Transducin-like enhancer protein 3 (Tle3) in Mus musculus

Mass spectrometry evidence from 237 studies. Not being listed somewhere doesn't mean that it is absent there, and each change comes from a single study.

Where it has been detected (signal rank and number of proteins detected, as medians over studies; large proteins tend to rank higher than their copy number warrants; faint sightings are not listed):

• CGR8 cells	no. 550 of 6000 (1 study)
• muscle stem cells	no. 790 of 5900 (2 studies, 690 to 900)
• neocortex	no. 1000 of 5100 (1 study)
• thymus	no. 1700 of 7800 (3 studies, 1300 to 2100)
• spermatogonia	no. 1500 of 5900 (2 studies)
• natural killer cells	no. 1300 of 4600 (1 study)
• posterior presomitic mesoderm	no. 1700 of 7400 (1 study)
• somites	no. 1700 of 7500 (1 study)
• head	no. 1500 of 5800 (1 study)
• anterior presomitic mesoderm	no. 1800 of 7500 (1 study)
• embryonic cerebral cortex	no. 1700 of 6200 (2 studies, 1500 to 1900)
• neural stem cells	no. 1700 of 6200 (2 studies, 1600 to 1800)
• T cells	no. 1700 of 6100 (3 studies, 1100 to 3600)
• embryo	no. 1700 of 5700 (1 study)
• sciatic nerve	no. 1600 of 4700 (2 studies, 1200 to 1900)
• marginal zone B cells	no. 1600 of 4900 (1 study)
• splenic marginal zone B cells	no. 1600 of 4900 (1 study)
• spinal cord macrophages	no. 2100 of 8400 (1 study)
• inhibitory forebrain neurons	no. 1400 of 3800 (1 study)
• lymph node T cells	no. 2000 of 7000 (1 study)
• B cells	no. 2000 of 6800 (2 studies, 1500 to 2400)
• pancreatic epithelial cells	no. 1800 of 5400 (1 study)
• gastruloids	no. 1700 of 5000 (1 study)
• spinal cord stem cell cultures	no. 1700 of 4900 (1 study)
• induced regulatory T cells	no. 1500 of 3800 (1 study)
• microglia	no. 2000 of 6100 (8 studies, middle half 1800 to 2300)
• thoracic aorta	no. 2200 of 7900 (1 study)
• embryonic stem cells	no. 1900 of 5300 (19 studies, middle half 1400 to 2500)
• CD4+ T cells	no. 2200 of 7100 (7 studies, 1800 to 3400)
• mast cells	no. 2100 of 6600 (1 study)
• iKras PDAC cells	no. 1900 of 5100 (1 study)
• bone marrow pro/pre-B cells	no. 1700 of 4200 (1 study)
• pluripotent stem cells	no. 2300 of 7000 (1 study)
• activated CD4+ T cells	no. 1900 of 4600 (2 studies, 1800 to 1900)
• CD8+ T cells	no. 2300 of 6800 (11 studies, middle half 2000 to 2700)
• naive CD8+ T cells	no. 1900 of 4700 (2 studies, 1900 to 2000)
• BMA3.1A7 cells	no. 2100 of 5500 (1 study)
• Th2 cells	no. 2400 of 7200 (2 studies, 2400 to 2500)
• naive CD4+ T cells	no. 1900 of 4200 (2 studies, 1600 to 2200)
• NIH-3T3 cells	no. 2500 of 6800 (2 studies, 1300 to 3600)
• MIN6 cells	no. 2700 of 8300 (1 study)
• bone marrow neutrophils	no. 1900 of 4000 (3 studies, 1700 to 2400)
• blastocyst	no. 2000 of 4400 (3 studies, 2000 to 3300)
• paw skin	no. 2600 of 6900 (2 studies, 1500 to 3600)
• blood progenitor cells	no. 2900 of 8300 (1 study)
• E0771 cells	no. 2500 of 6000 (1 study)
• cytotoxic T cells	no. 2600 of 6600 (5 studies, 1600 to 3200)
• lung tumor	no. 2200 of 4400 (1 study)
• spleen B cells	no. 2600 of 5900 (2 studies, 2200 to 2900)
• lung neutrophils	no. 2100 of 4000 (2 studies, 1900 to 2300)
• spermatocytes	no. 2800 of 7000 (1 study)
• retina	no. 2700 of 6700 (4 studies, 1600 to 2800)
• spleen T cells	no. 1900 of 3300 (1 study)
• blood basophils	no. 2100 of 3700 (1 study)
• cortical neurons (Mus musculus with West Nile virus)	no. 2400 of 4800 (1 study)
• MutuDC cells	no. 2800 of 6400 (1 study)
• ML-1 cells	no. 3000 of 7000 (1 study)
• γδT17 cells	no. 2900 of 6100 (1 study)
• spleen	no. 3300 of 8100 (7 studies, 990 to 4100)
• leukemia stem cells	no. 2900 of 6100 (2 studies, 1900 to 3900)
• cortical cultures (Mus musculus with Human alphaherpesvirus 1)	no. 2400 of 4100 (1 study)
• stomach	no. 3300 of 7700 (3 studies, 2900 to 3400)
• lineage-negative bone marrow cells	no. 2400 of 4000 (1 study)
• morula	no. 2200 of 3300 (1 study)
• embryo head	no. 3300 of 7400 (1 study)
• IMG microglial cells	no. 3300 of 7700 (2 studies, 2900 to 3800)
• bone marrow-derived macrophages	no. 3100 of 6500 (3 studies, 3000 to 4000)
• T-cell blasts	no. 2500 of 4100 (1 study)
• ileum	no. 3000 of 6100 (1 study)
• cortical neurons	no. 2800 of 5200 (4 studies, 1800 to 3400)
• forebrain	no. 3400 of 7600 (1 study)
• activated B cells	no. 3400 of 7800 (2 studies, 3300 to 3500)
• bEnd.3 cells	no. 2800 of 5300 (2 studies, 2700 to 2900)
• cortical GFP-negative cells	no. 2700 of 4700 (1 study)
• kidney	no. 3400 of 7400 (7 studies, 3000 to 4900)
• Hoxb8-derived neutrophils	no. 2500 of 3900 (1 study)
• J774A.1 cells	no. 3100 of 5900 (1 study)
• pancreatic islets	no. 3700 of 8400 (3 studies, 2500 to 4900)
• C2C12 cells	no. 3100 of 6100 (2 studies, 2900 to 3400)
• immortalized bone marrow-derived macrophages	no. 2900 of 5400 (2 studies, 2400 to 3500)
• AML cells	no. 3000 of 5600 (1 study)
• preMegE bone marrow progenitors	no. 2600 of 4200 (1 study)
• cortical cultures	no. 2700 of 4200 (1 study)
• tenocytes	no. 3300 of 6200 (1 study)
• visceral adipose tissue	no. 3300 of 6400 (2 studies, 2600 to 4000)
• podocytes	no. 3600 of 7400 (1 study)
• KPK cells	no. 2500 of 3700 (1 study)
• skin fibroblasts	no. 3100 of 5400 (1 study)
• splenic red pulp macrophages	no. 3400 of 6400 (1 study)
• subcutaneous adipose tissue	no. 3300 of 6200 (2 studies, 2600 to 4100)
• pancreatic cancer cells	no. 3600 of 7100 (1 study)
• testis	no. 4000 of 8400 (3 studies, 3600 to 4700)
• ovary	no. 3900 of 7900 (1 study)
• brown adipose tissue	no. 3500 of 6100 (3 studies, 2500 to 4600)
• cerebellum	no. 3500 of 6300 (6 studies, 1600 to 4600)
• B16-F10 cells	no. 3800 of 7400 (1 study)
• small intestine	no. 3700 of 6900 (1 study)
• gonadal adipose tissue	no. 3600 of 6400 (1 study)
• bone marrow inflammatory monocytes	no. 3700 of 6700 (1 study)
• embryonic fibroblasts	no. 3800 of 6900 (10 studies, middle half 3300 to 4300)
• peritoneal macrophages	no. 3800 of 6800 (1 study)
• intestine	no. 4000 of 7800 (2 studies, 3600 to 4400)
• large intestine	no. 3900 of 7300 (1 study)
• activated splenocytes	no. 3300 of 5000 (1 study)
• adipose tissue	no. 3800 of 6500 (1 study)
• lung fibroblasts	no. 3900 of 7100 (1 study)
• NSC-34 cells	no. 3700 of 6300 (1 study)
• lung	no. 3900 of 7000 (7 studies, 2700 to 4700)
• BV-2 cells	no. 4000 of 7100 (2 studies, 2800 to 5200)
• peritoneal exudate cells	no. 3300 of 4700 (1 study)
• subcutaneous white adipose tissue	no. 4000 of 7100 (2 studies, 3400 to 4500)
• Hoxb8 progenitor cells	no. 3300 of 4800 (1 study)
• brain	no. 4200 of 7600 (6 studies, 3300 to 5500)
• distal colon	no. 3700 of 6000 (1 study)
• liver	no. 4100 of 7000 (7 studies, 190 to 5200)
• proximal colon	no. 3700 of 5900 (1 study)
• RAW264.7 cells	no. 3800 of 6200 (1 study)
• mIMCD3 cells	no. 3600 of 5400 (1 study)
• bone marrow	no. 4300 of 7600 (2 studies, 4300 to 4400)
• blood myeloid cells	no. 4000 of 6000 (1 study)
• LLC cells	no. 3800 of 5500 (1 study)
• Hepa 1-6 cells	no. 4600 of 7800 (1 study)
• kidney tubules	no. 4100 of 6100 (2 studies, 3800 to 4500)
• intestinal epithelial cells	no. 4500 of 7300 (1 study)
• fibroblasts	no. 4800 of 7900 (1 study)
• MH22a cells	no. 4300 of 6300 (1 study)
• gonadal white adipocytes	no. 4800 of 7600 (1 study)
• hepatoma cells	no. 5100 of 8600 (1 study)
• cortical astrocytes	no. 4500 of 6500 (1 study)
• hippocampal neurons	no. 5100 of 8000 (1 study)
• hippocampus	no. 5400 of 8400 (1 study)
• primary neurons	no. 6100 of 9200 (1 study)
• kidney glomerulus	no. 6000 of 8800 (1 study)
• glomeruli	no. 6800 of 9700 (1 study)

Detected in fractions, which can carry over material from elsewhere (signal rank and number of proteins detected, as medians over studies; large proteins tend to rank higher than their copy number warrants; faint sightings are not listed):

• embryonic stem cells, chromatin	no. 800 of 5600 (2 studies, 710 to 880)
• epiblast stem cells, chromatin	no. 1100 of 4000 (1 study)
• stem cells, chromatin	no. 1200 of 4600 (1 study)
• early differentiated embryonic stem cells, chromatin	no. 1200 of 4200 (1 study)
• bone marrow, cytoplasm	no. 1900 of 8000 (1 study)
• bone marrow, membranes	no. 2500 of 8900 (1 study)

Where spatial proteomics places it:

• endoplasmic reticulum (UniProt gives nucleus)	cortical neurons

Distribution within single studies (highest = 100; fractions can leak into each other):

• thymus 100, spleen 38
• microglia 100, BV-2 cells 7, cultured microglia 6
• cerebellum 100, cerebral cortex 53, hippocampus 44
• sciatic nerve 100, paw skin 66, dorsal spinal cord 8, dorsal root ganglion 6
• fractions of neural stem cells: cytosol 100, whole 78, nucleus 31

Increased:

• blastocysts from C57BL/6J female x PWK/PhJ male mice, cultured in vitro from 8-cell embryos vs full-grown oocytes of C57BL/6J female mice; blastocyst vs full-grown oocyte: quantified only in Blastocyst (n=2)
• bone marrow-derived macrophages differentiated in vitro with M-CSF from C57BL/6J mice; LPS (10 ng/ml, 24 h) vs untreated: 1.8x (n=4)
• decellularized extracellular matrix of colon from mice; DSS colitis day 10 vs healthy: 1.7x (n=5)
• mouse embryonic fibroblasts and early iPSC colonies during reprogramming with Yamanaka factors; day 3 vs day 0 of reprogramming, CYLD-deficient: 2.7x (n=3)
• immortalized mouse embryonic fibroblasts; Clpp knockout vs control, both with non-targeting siRNA: quantified only in CLPP KO (n=3)
• immortalized mouse embryonic fibroblasts; Clpp knockout plus Lonp1 knockdown vs control: quantified only in CLPP KO + LONP1 KD (n=3)
• neutrophils differentiated from mouse Hoxb8 cells for 4 days vs mouse Hoxb8 cell-derived progenitors, before differentiation; day 4 neutrophils vs day 0 progenitors, control cells: 1.7x (n=3)
• immortalized mouse macrophages (wild type); LPS (6 h) vs untreated: 2.4x (n=3)
• cultured mouse keratinocytes co-cultured with dermal fibroblasts; Foxn1 overexpression vs GFP control, both in normoxia: 1.6x
• cytoplasmic fraction of livers from 3-month-old C57BL/6 mice; hepatocyte-specific Atg7 knockout vs control: 2.9x
• mouse macrophages in culture; Neisseria OMVs (50 µg/mL, 24 h) vs PBS: 1.7x (n=3)
• mouse MBEC4 brain microvascular endothelial cells; low arginine vs normal arginine medium, both with DMSO: 1.5x (n=3)
• mouse MBEC4 brain microvascular endothelial cells; low arginine vs normal arginine medium, both with GCN2iB: 1.5x (n=3)
• MutuDC dendritic cell line from mouse; CpG vs mock: 2.8x (n=3)
• phagosomes isolated from RAW264.7 mouse macrophages; IFN-γ activation vs resting: quantified only in IFN-γ (n=3)
• sciatic nerve of 4-week-old female mice; spared nerve injury vs sham surgery, 14 days after: 1.6x (n=5)
• sciatic nerve of 4-week-old male mice; spared nerve injury vs sham surgery, 14 days after: 2x (n=6)
• flow-sorted splenic CD4+ T cells from Plasmodium chabaudi-infected mice at day 6 of infection; activated (CD11a-positive) vs control (CD11a-negative) CD4+ T cells, in wild-type mice: 1.7x (n=3)

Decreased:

• primary B cells from mouse lymph nodes, activated in culture; LPS + IL-4 stimulation vs naive: 1.8x (n=3)
• primary B cells from mouse lymph nodes; activated vs naive: 1.7x (n=3)
• B cells purified from lymph nodes of adult C57BL/6 mice; anti-CD40 + IL-4 (40 h) vs naive: 1.9x (n=3)
• B cells purified from lymph nodes of adult C57BL/6 mice; anti-IgM (40 h) vs naive: 1.8x (n=3)
• brain of C57BL/6J mice; 4 weeks vs 1 week of age: 1.6x (n=9)
• EpCAM+ colonic epithelial cells sorted from distal colon of C57BL/6 mice; wild-type C. rodentium-attached cells (6 dpi) vs uninfected: 1.6x (n=3)
• EpCAM+ colonic epithelial cells sorted from distal colon of C57BL/6 mice; CRM12 C. rodentium-attached cells (6 dpi) vs uninfected: 1.6x (n=3)
• mouse E14Tg2a embryonic stem cells; epiblast-like stem cells (72 h) vs 2iL ground state: 1.6x (n=3)
• mouse E14Tg2a embryonic stem cells; 2iL to serum/LIF for 3 days vs 2iL: 2x (n=3)
• mouse Hepa1-6 hepatoma cells; 6-AN/Cys@ZIF-8 (24 h) vs untreated: 1.9x (n=4)
• immortalized bone-marrow-derived macrophages from mice; Pam3CSK4 priming then transfected Kdo2-lipid A vs untreated: 2.2x (n=3)
• kidney of C57BL/6J mice; 4 weeks vs 1 week of age: 1.9x (n=10)
• cultured primary mouse mast cells; IL-4 vs untreated: 1.8x (n=4)
• cultured primary mouse mast cells; IgE and IL-4 vs untreated: 1.8x (n=4)
• cultured primary mouse mast cells; IL-4 and IL-33 vs untreated: 1.8x (n=4)
• mouse embryonic fibroblast (MEF) cells; osmotic stress (sucrose 450 mosm/L, 24 h) vs control medium, both mock transfected: 2.3x (n=5)
• mouse embryonic fibroblast (MEF) cells; osmotic stress (sucrose 450 mosm/L, 24 h) vs control medium, both Bpgm knockdown: 2.3x (n=5)
• acutely isolated (CD11b MACS) microglia from mice; Cln3Δex7/8 homozygous vs control, at 12 months of age: 1.5x (n=4)
• sorted male germ cells from mouse testis; zygotene vs leptotene spermatocytes: 4.1x (n=3)
• subcutaneous white adipose tissue of male C57BL/6J mice; cold (5 °C) vs thermoneutral (30 °C), 3 weeks: 1.7x (n=5)
• in vitro polarised CD4+ T cells from spleen and lymph nodes of mice; pathogenic Th2 (TSLP + anti-GITR) vs classical Th2 polarisation, in HDAC1 knockout cells: 1.3x (n=4)

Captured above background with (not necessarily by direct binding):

• control-antibody and anti-ESRRB chromatin immunoprecipitates from crosslinked mouse E14 embryonic stem cells; anti-ESRRB IP vs control antibody IP, asynchronous cells: quantified only in Asyn ESRRB IP (n=3)
• streptavidin pull-downs from mouse embryonic stem cells expressing a p300 proximity-labelling fusion; biotin-labelled p300 proximity pull-down vs no-biotin control: quantified only in Plus biotin (n=6)

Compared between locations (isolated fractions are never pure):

• Mus musculus; Lgr5-high cells vs Lgr5-low cells: 1.5x higher (n=12)
• mouse neural stem cells; nucleus vs whole cell input: 2.4x lower (n=4)
• mouse neural stem cells; nucleus vs cytosol: 3.3x lower (n=4)
• Mus musculus T-cell blasts; exosomes vs parental cell lysate: 15x higher (n=3)
• Mus musculus T-cell blasts; exosomes vs parental cell lysate: 4.4x higher (n=3)
• Mus musculus; thymus vs spleen: 2.1x higher (n=3)

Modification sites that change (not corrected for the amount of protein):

• S203 phosphorylation (Q08122): hippocampus of adult male C57BL/6N mice; pilocarpine-induced status epilepticus vs mock treatment, both 24 h after, diazepam given to both: 1.5x higher (n=4)
• S217 phosphorylation (Q08122): hippocampus of adult male C57BL/6N mice; pilocarpine-induced status epilepticus vs mock treatment, both 24 h after, diazepam given to both: 1.4x higher (n=4)
• S240 phosphorylation (Q08122): mouse embryonic stem cells (E14TG2a) differentiated towards epiblast-like cells; 72 h of epiblast-like cell induction vs untreated: 4.8x lower (n=4)
• S240 phosphorylation (Q08122): mouse NIH3T3 cell clones stably expressing human Erk1; day 3 vs day 1 after plating, Erk1 R84H: 2.2x higher (n=3)
• S245 phosphorylation (Q08122): mouse 3T3-L1 adipocytes differentiated in culture; insulin (100 nM, 10 min) vs no insulin, in antimycin A-treated cells: 4.8x higher (n=4)
• S245 phosphorylation (Q08122): mouse embryonic stem cells (E14TG2a) differentiated towards epiblast-like cells; 24 h of epiblast-like cell induction vs untreated: 2.9x lower (n=4)
• S245 phosphorylation (Q08122): mouse embryonic stem cells (E14TG2a) differentiated towards epiblast-like cells; 72 h of epiblast-like cell induction vs untreated: 4.6x lower (n=4)
• S245 phosphorylation (Q08122): mouse NIH3T3 cell clones stably expressing human Erk1; day 3 vs day 1 after plating, Erk1 R84H: 2.7x higher (n=3)
• S263 phosphorylation (Q08122): mouse embryonic stem cells (E14TG2a) differentiated towards epiblast-like cells; 72 h of epiblast-like cell induction vs untreated: 2.5x lower (n=4)
• S263 and/or S267 phosphorylation (Q08122): mouse 3T3-L1 adipocytes differentiated in culture; insulin (100 nM, 10 min) vs no insulin, in MPQ-treated cells: 1.5x higher (n=4)
• S267 phosphorylation (Q08122): mouse embryonic stem cells (E14TG2a) differentiated towards epiblast-like cells; 72 h of epiblast-like cell induction vs untreated: 2.5x lower (n=4)
• S294 phosphorylation (Q08122): mouse 3T3-L1 adipocytes differentiated in culture; dexamethasone vs untreated, both insulin-stimulated: 3.5x lower (n=4)
• T312 phosphorylation (Q08122): mouse 3T3-L1 adipocytes differentiated in culture; chronic insulin vs untreated, both insulin-stimulated: 2x higher (n=4)
• T312 phosphorylation (Q08122): mouse 3T3-L1 adipocytes differentiated in culture; antimycin A vs untreated, both insulin-stimulated: 1.6x lower (n=4)
• T312 phosphorylation (Q08122): mouse 3T3-L1 adipocytes differentiated in culture; antimycin A vs untreated, both unstimulated: 1.7x lower (n=4)
• T328 phosphorylation (Q08122): mouse 3T3-L1 adipocytes differentiated in culture; chronic insulin vs untreated, both insulin-stimulated: 2x higher (n=4)
• T333 phosphorylation (Q08122): mouse 3T3-L1 adipocytes differentiated in culture; chronic insulin vs untreated, both insulin-stimulated: 2x higher (n=4)
• T334 phosphorylation (Q08122): mouse 3T3-L1 adipocytes differentiated in culture; chronic insulin vs untreated, both insulin-stimulated: 1.9x higher (n=4)